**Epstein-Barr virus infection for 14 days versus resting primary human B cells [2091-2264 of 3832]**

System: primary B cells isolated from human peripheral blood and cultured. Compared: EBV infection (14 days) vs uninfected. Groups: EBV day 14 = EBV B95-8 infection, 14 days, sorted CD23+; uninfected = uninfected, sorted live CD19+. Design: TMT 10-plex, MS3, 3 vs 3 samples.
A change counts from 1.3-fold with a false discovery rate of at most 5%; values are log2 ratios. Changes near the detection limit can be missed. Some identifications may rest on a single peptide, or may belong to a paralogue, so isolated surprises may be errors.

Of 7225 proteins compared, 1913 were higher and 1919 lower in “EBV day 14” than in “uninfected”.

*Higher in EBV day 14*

| gene | accession | protein name | log2 fold change | replicates agreeing |
| --- | --- | --- | --- | --- |
| OGFOD1 | Q8N543 | Prolyl 3-hydroxylase OGFOD1 | +0.9 | 3/3 |
| MRPS7 | Q9Y2R9 | Small ribosomal subunit protein uS7m | +0.9 | 3/3 |
| OS9 | Q13438 | Protein OS-9 | +0.9 | 3/3 |
| GBA1 | P04062 | Lysosomal acid glucosylceramidase | +0.9 | 3/3 |
| SPTY2D1 | Q68D10 | Protein SPT2 homolog | +0.9 | 3/3 |
| CDC27 | P30260 | Cell division cycle protein 27 homolog | +0.9 | 3/3 |
| GALE | Q14376 | UDP-glucose 4-epimerase | +0.9 | 3/3 |
| SMN1 | Q16637 | Survival motor neuron protein | +0.9 | 3/3 |
| CDK5RAP1 | Q96SZ6 | Mitochondrial tRNA methylthiotransferase CDK5RAP1 | +0.9 | 3/3 |
| EAF1 | Q96JC9 | ELL-associated factor 1 | +0.9 | 3/3 |
| DCAF16 | Q9NXF7 | DDB1- and CUL4-associated factor 16 | +0.9 | 3/3 |
| APP | P05067 | Amyloid-beta precursor protein | +0.9 | 3/3 |
| FUT8 | Q9BYC5 | Alpha-(1,6)-fucosyltransferase | +0.9 | 3/3 |
| RAB31 | Q13636 | Ras-related protein Rab-31 | +0.9 | 3/3 |
| MAGT1 | Q9H0U3 | Dolichyl-diphosphooligosaccharide--protein glycosyltransferase subunit MAGT1 | +0.9 | 3/3 |
| SLFN13 | Q68D06 | Schlafen family member 13 | +0.9 | 3/3 |
| IARS1 | P41252 | Isoleucine--tRNA ligase, cytoplasmic | +0.9 | 3/3 |
| SEC23B | Q15437 | Protein transport protein Sec23B | +0.9 | 3/3 |
| GLA | P06280 | Alpha-galactosidase A | +0.9 | 3/3 |
| SLFN5 | Q08AF3 | Schlafen family member 5 | +0.9 | 3/3 |
| CEBPZ | Q03701 | CCAAT/enhancer-binding protein zeta | +0.9 | 3/3 |
| TMCO6 | Q96DC7 | Transmembrane and coiled-coil domain-containing protein 6 | +0.9 | 3/3 |
| PGAM5 | Q96HS1 | Serine/threonine-protein phosphatase PGAM5, mitochondrial | +0.9 | 3/3 |
| INPP4A | Q96PE3 | Inositol polyphosphate-4-phosphatase type I A | +0.9 | 3/3 |
| GDE1 | Q9NZC3 | Glycerophosphodiester phosphodiesterase 1 | +0.9 | 3/3 |
| FASTKD2 | Q9NYY8 | FAST kinase domain-containing protein 2, mitochondrial | +0.9 | 3/3 |
| EIF2D | P41214 | Eukaryotic translation initiation factor 2D | +0.9 | 3/3 |
| HSPA14 | Q0VDF9 | Heat shock 70 kDa protein 14 | +0.9 | 3/3 |
| SRP54 | P61011 | Signal recognition particle subunit SRP54 | +0.9 | 3/3 |
| EIF4A1 | P60842 | Eukaryotic initiation factor 4A-I | +0.9 | 3/3 |
| LSM12 | Q3MHD2 | Protein LSM12 | +0.9 | 3/3 |
| CARM1 | Q86X55 | Histone-arginine methyltransferase CARM1 | +0.9 | 3/3 |
| FBXO6 | Q9NRD1 | F-box only protein 6 | +0.9 | 3/3 |
| ABCF2 | Q9UG63 | ATP-binding cassette sub-family F member 2 | +0.9 | 3/3 |
| PMPCA | Q10713 | Mitochondrial-processing peptidase subunit alpha | +0.9 | 3/3 |
| ECHDC3 | Q96DC8 | Enoyl-CoA hydratase domain-containing protein 3, mitochondrial | +0.9 | 3/3 |
| JAK3 | P52333 | Tyrosine-protein kinase JAK3 | +0.9 | 3/3 |
| PISD | Q9UG56 | Phosphatidylserine decarboxylase proenzyme, mitochondrial | +0.9 | 2/2 |
| SGTA | O43765 | Small glutamine-rich tetratricopeptide repeat-containing protein alpha | +0.9 | 3/3 |
| CANX | P27824 | Calnexin | +0.9 | 3/3 |
| ARHGEF12 | Q9NZN5 | Rho guanine nucleotide exchange factor 12 | +0.9 | 3/3 |
| NBEAL1 | Q6ZS30 | Neurobeachin-like protein 1 | +0.9 | 3/3 |
| MSRB2 | Q9Y3D2 | Methionine-R-sulfoxide reductase B2, mitochondrial | +0.9 | 3/3 |
| NAF1 | Q96HR8 | H/ACA ribonucleoprotein complex non-core subunit NAF1 | +0.9 | 2/2 |
| AHSA1 | O95433 | Activator of 90 kDa heat shock protein ATPase homolog 1 | +0.9 | 3/3 |
| SPTLC2 | O15270 | Serine palmitoyltransferase 2 | +0.9 | 3/3 |
| ALG13 | Q9NP73 | UDP-N-acetylglucosamine transferase subunit ALG13 | +0.9 | 3/3 |
| TRMU | O75648 | Mitochondrial tRNA-specific 2-thiouridylase 1 | +0.9 | 3/3 |
| PLOD3 | O60568 | Multifunctional procollagen lysine hydroxylase and glycosyltransferase LH3 | +0.9 | 3/3 |
| TOMM22 | Q9NS69 | Mitochondrial import receptor subunit TOM22 homolog | +0.9 | 3/3 |
| N4BP1 | O75113 | NEDD4-binding protein 1 | +0.9 | 3/3 |
| TEFM | Q96QE5 | Transcription elongation factor, mitochondrial | +0.9 | 3/3 |
| ATL2 | Q8NHH9 | Atlastin-2 | +0.9 | 3/3 |
| SENP5 | Q96HI0 | Sentrin-specific protease 5 | +0.9 | 3/3 |
| PGRMC1 | O00264 | Membrane-associated progesterone receptor component 1 | +0.9 | 3/3 |
| TRMT44 | Q8IYL2 | Probable tRNA (uracil-O(2)-)-methyltransferase | +0.9 | 3/3 |
| SLC25A32 | Q9H2D1 | Solute carrier family 25 member 32 | +0.9 | 3/3 |
| CIAO2B | Q9Y3D0 | Cytosolic iron-sulfur assembly component 2B | +0.9 | 2/2 |
| CCDC47 | Q96A33 | PAT complex subunit CCDC47 | +0.9 | 3/3 |
| TIMMDC1 | Q9NPL8 | Complex I assembly factor TIMMDC1, mitochondrial | +0.9 | 3/3 |
| TARBP2 | Q15633 | RISC-loading complex subunit TARBP2 | +0.9 | 3/3 |
| TTC19 | Q6DKK2 | Tetratricopeptide repeat protein 19, mitochondrial | +0.9 | 3/3 |
| SRPRA | P08240 | Signal recognition particle receptor subunit alpha | +0.9 | 3/3 |
| GRPEL1 | Q9HAV7 | GrpE protein homolog 1, mitochondrial | +0.9 | 3/3 |
| QARS1 | P47897 | Glutamine--tRNA ligase | +0.9 | 3/3 |
| AKAP5 | P24588 | A-kinase anchor protein 5 | +0.9 | 2/2 |
| TRABD | Q9H4I3 | TraB domain-containing protein | +0.9 | 3/3 |
| TAF12 | Q16514 | Transcription initiation factor TFIID subunit 12 | +0.9 | 3/3 |
| RSL24D1 | Q9UHA3 | Probable ribosome biogenesis protein RLP24 | +0.9 | 3/3 |
| MKLN1 | Q9UL63 | Muskelin | +0.9 | 3/3 |
| HSPH1 | Q92598 | Heat shock protein 105 kDa | +0.9 | 3/3 |
| TIMM44 | O43615 | Mitochondrial import inner membrane translocase subunit TIM44 | +0.9 | 3/3 |
| WDR6 | Q9NNW5 | tRNA (34-2'-O)-methyltransferase regulator WDR6 | +0.9 | 3/3 |
| NASP | P49321 | Nuclear autoantigenic sperm protein | +0.9 | 3/3 |
| NF1 | P21359 | Neurofibromin | +0.9 | 3/3 |
| DDHD1 | Q8NEL9 | Phospholipase DDHD1 | +0.9 | 3/3 |
| ELOVL1 | Q9BW60 | Very long chain fatty acid elongase 1 | +0.9 | 3/3 |
| RAB5A | P20339 | Ras-related protein Rab-5A | +0.9 | 3/3 |
| DYNC1LI2 | O43237 | Cytoplasmic dynein 1 light intermediate chain 2 | +0.9 | 3/3 |
| YBX1 | P67809 | Y-box-binding protein 1 | +0.9 | 3/3 |
| ALDH7A1 | P49419 | Alpha-aminoadipic semialdehyde dehydrogenase | +0.9 | 3/3 |
| MRM1 | Q6IN84 | rRNA methyltransferase 1, mitochondrial | +0.9 | 3/3 |
| STOML2 | Q9UJZ1 | Stomatin-like protein 2, mitochondrial | +0.9 | 3/3 |
| TRIM25 | Q14258 | E3 ubiquitin/ISG15 ligase TRIM25 | +0.9 | 3/3 |
| PUS7 | Q96PZ0 | Pseudouridylate synthase 7 homolog | +0.9 | 3/3 |
| SSR4 | P51571 | Translocon-associated protein subunit delta | +0.9 | 3/3 |
| GALNT7 | Q86SF2 | N-acetylgalactosaminyltransferase 7 | +0.9 | 3/3 |

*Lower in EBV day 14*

| symbol | protein id | protein | log2 fold change | replicates agreeing |
| --- | --- | --- | --- | --- |
| TWF1 | Q12792 | Twinfilin-1 | -0.8 | 3/3 |
| ZNF174 | Q15697 | Zinc finger protein 174 | -0.8 | 3/3 |
| MTMR3 | Q13615 | Phosphatidylinositol-3,5-bisphosphate 3-phosphatase MTMR3 | -0.8 | 3/3 |
| TBC1D9 | Q6ZT07 | TBC1 domain family member 9 | -0.8 | 3/3 |
| EEFSEC | P57772 | Selenocysteine-specific elongation factor | -0.8 | 3/3 |
| ERBIN | Q96RT1 | Erbin | -0.8 | 3/3 |
| SLC25A51 | Q9H1U9 | Mitochondrial nicotinamide adenine dinucleotide transporter SLC25A51 | -0.8 | 3/3 |
| POLR2M | P0CAP2 | DNA-directed RNA polymerase II subunit GRINL1A | -0.8 | 3/3 |
| NSMCE1 | Q8WV22 | Non-structural maintenance of chromosomes element 1 homolog | -0.8 | 3/3 |
| FN3KRP | Q9HA64 | Ketosamine-3-kinase | -0.8 | 3/3 |
| XPA | P23025 | DNA repair protein complementing XP-A cells | -0.8 | 2/2 |
| TWF2 | Q6IBS0 | Twinfilin-2 | -0.8 | 3/3 |
| GSTK1 | Q9Y2Q3 | Glutathione S-transferase kappa 1 | -0.8 | 3/3 |
| NR3C1 | P04150 | Glucocorticoid receptor | -0.8 | 3/3 |
| CASP9 | P55211 | Caspase-9 | -0.8 | 3/3 |
| SPG7 | Q9UQ90 | Mitochondrial inner membrane m-AAA protease component paraplegin | -0.8 | 3/3 |
| TPM1 | H7BYY1 | Tropomyosin 1 (Alpha), isoform CRA_m | -0.8 | 3/3 |
| MYH9 | P35579 | Myosin-9 | -0.8 | 3/3 |
| SNX15 | Q9NRS6 | Sorting nexin-15 | -0.8 | 2/2 |
| PITPNA | Q00169 | Phosphatidylinositol transfer protein alpha isoform | -0.8 | 3/3 |
| AP1M1 | Q9BXS5 | AP-1 complex subunit mu-1 | -0.8 | 3/3 |
| ZNF362 | Q5T0B9 | Zinc finger protein 362 | -0.8 | 3/3 |
| SRF | P11831 | Serum response factor | -0.8 | 3/3 |
| FNIP1 | E9PCH4 | Folliculin-interacting protein 1 | -0.8 | 3/3 |
| TRRAP | Q9Y4A5 | Transformation/transcription domain-associated protein | -0.8 | 3/3 |
| TBC1D31 | Q96DN5 | TBC1 domain family member 31 | -0.8 | 3/3 |
| ACTR2 | P61160 | Actin-related protein 2 | -0.8 | 3/3 |
| VPS72 | Q15906 | Vacuolar protein sorting-associated protein 72 homolog | -0.8 | 3/3 |
| NFRKB | Q6P4R8 | Nuclear factor related to kappa-B-binding protein | -0.8 | 3/3 |
| NSUN5 | Q96P11 | 28S rRNA (cytosine-C(5))-methyltransferase | -0.8 | 3/3 |
| ARPC5L | Q9BPX5 | Actin-related protein 2/3 complex subunit 5-like protein | -0.8 | 3/3 |
| HDAC7 | Q8WUI4 | Histone deacetylase 7 | -0.8 | 3/3 |
| AGL | P35573 | Glycogen debranching enzyme | -0.8 | 3/3 |
| MTMR6 | Q9Y217 | Phosphatidylinositol-3,5-bisphosphate 3-phosphatase MTMR6 | -0.8 | 3/3 |
| TCOF1 | Q13428 | Treacle protein | -0.8 | 3/3 |
| BPHL | Q86WA6 | Serine hydrolase BPHL | -0.8 | 3/3 |
| NGLY1 | Q96IV0 | Peptide-N(4)-(N-acetyl-beta-glucosaminyl)asparagine amidase | -0.8 | 3/3 |
| RPS6KA1 | Q15418 | Ribosomal protein S6 kinase alpha-1 | -0.8 | 3/3 |
| PAN2 | Q504Q3 | PAN2-PAN3 deadenylation complex catalytic subunit PAN2 | -0.8 | 3/3 |
| POLM | Q9NP87 | DNA-directed DNA/RNA polymerase mu | -0.8 | 3/3 |
| THNSL1 | Q8IYQ7 | Threonine synthase-like 1 | -0.8 | 3/3 |
| PHF23 | Q9BUL5 | PHD finger protein 23 | -0.8 | 3/3 |
| BRD4 | O60885 | Bromodomain-containing protein 4 | -0.8 | 3/3 |
| WRNIP1 | Q96S55 | ATPase WRNIP1 | -0.8 | 3/3 |
| ATG14 | Q6ZNE5 | Beclin 1-associated autophagy-related key regulator | -0.8 | 3/3 |
| RNF41 | Q9H4P4 | E3 ubiquitin-protein ligase NRDP1 | -0.8 | 2/2 |
| BTLA | Q7Z6A9 | B- and T-lymphocyte attenuator | -0.8 | 3/3 |
| NT5C | Q8TCD5 | 5'(3')-deoxyribonucleotidase, cytosolic type | -0.8 | 3/3 |
| MICALL1 | Q8N3F8 | MICAL-like protein 1 | -0.8 | 3/3 |
| MSRA | Q9UJ68 | Mitochondrial peptide methionine sulfoxide reductase | -0.8 | 3/3 |
| NADSYN1 | Q6IA69 | Glutamine-dependent NAD(+) synthetase | -0.8 | 3/3 |
| GIT2 | Q14161 | ARF GTPase-activating protein GIT2 | -0.8 | 3/3 |
| PHF20L1 | A8MW92 | PHD finger protein 20-like protein 1 | -0.8 | 3/3 |
| DKC1 | O60832 | H/ACA ribonucleoprotein complex subunit DKC1 | -0.8 | 3/3 |
| BCR | P11274 | Breakpoint cluster region protein | -0.8 | 3/3 |
| RBBP5 | Q15291 | Retinoblastoma-binding protein 5 | -0.8 | 3/3 |
| IGFN1 | Q86VF2 | Immunoglobulin-like and fibronectin type III domain-containing protein 1 | -0.8 | 3/3 |
| BCAP31 | P51572 | B-cell receptor-associated protein 31 | -0.8 | 3/3 |
| WASHC5 | Q12768 | WASH complex subunit 5 | -0.8 | 3/3 |
| BIN2 | Q9UBW5 | Bridging integrator 2 | -0.8 | 3/3 |
| RNF2 | Q99496 | E3 ubiquitin-protein ligase RING2 | -0.8 | 3/3 |
| STXBP3 | O00186 | Syntaxin-binding protein 3 | -0.8 | 3/3 |
| PLEKHM1 | Q9Y4G2 | Pleckstrin homology domain-containing family M member 1 | -0.8 | 2/2 |
| SEC11A | P67812 | Signal peptidase complex catalytic subunit SEC11A | -0.8 | 3/3 |
| WDSUB1 | Q8N9V3 | WD repeat, SAM and U-box domain-containing protein 1 | -0.8 | 3/3 |
| CYRIB | Q9NUQ9 | CYFIP-related Rac1 interactor B | -0.8 | 3/3 |
| DECR1 | Q16698 | 2,4-dienoyl-CoA reductase [(3E)-enoyl-CoA-producing], mitochondrial | -0.8 | 3/3 |
| KANSL2 | Q9H9L4 | KAT8 regulatory NSL complex subunit 2 | -0.8 | 3/3 |
| TAF13 | Q15543 | Transcription initiation factor TFIID subunit 13 | -0.8 | 2/2 |
| SUCLG1 | P53597 | Succinate--CoA ligase [ADP/GDP-forming] subunit alpha, mitochondrial | -0.8 | 3/3 |
| XRCC5 | P13010 | X-ray repair cross-complementing protein 5 | -0.8 | 3/3 |
| GATD1 | Q8NB37 | Glutamine amidotransferase-like class 1 domain-containing protein 1 | -0.8 | 3/3 |
| RPRD1B | Q9NQG5 | Regulation of nuclear pre-mRNA domain-containing protein 1B | -0.8 | 3/3 |
| NFATC3 | Q12968 | Nuclear factor of activated T-cells, cytoplasmic 3 | -0.8 | 3/3 |
| MFSD11 | O43934 | UNC93-like protein MFSD11 | -0.8 | 3/3 |
| ZNF830 | Q96NB3 | Zinc finger protein 830 | -0.8 | 3/3 |
| TOP2B | Q02880 | DNA topoisomerase 2-beta | -0.8 | 3/3 |
| CEP350 | Q5VT06 | Centrosome-associated protein 350 | -0.8 | 3/3 |
| NDUFC1 | O43677 | NADH dehydrogenase [ubiquinone] 1 subunit C1, mitochondrial | -0.8 | 3/3 |
| ABHD16A | O95870 | Phosphatidylserine lipase ABHD16A | -0.8 | 3/3 |
| NCEH1 | Q6PIU2 | Neutral cholesterol ester hydrolase 1 | -0.8 | 3/3 |
| ICAM3 | P32942 | Intercellular adhesion molecule 3 | -0.8 | 3/3 |
| DENND2D | Q9H6A0 | DENN domain-containing protein 2D | -0.8 | 3/3 |
| MYH14 | Q7Z406 | Myosin-14 | -0.8 | 3/3 |
| TIMM8A | O60220 | Mitochondrial import inner membrane translocase subunit Tim8 A | -0.8 | 3/3 |
| PPIL3 | Q9H2H8 | Peptidyl-prolyl cis-trans isomerase-like 3 | -0.8 | 3/3 |
| FBXL4 | Q9UKA2 | F-box/LRR-repeat protein 4 | -0.8 | 3/3 |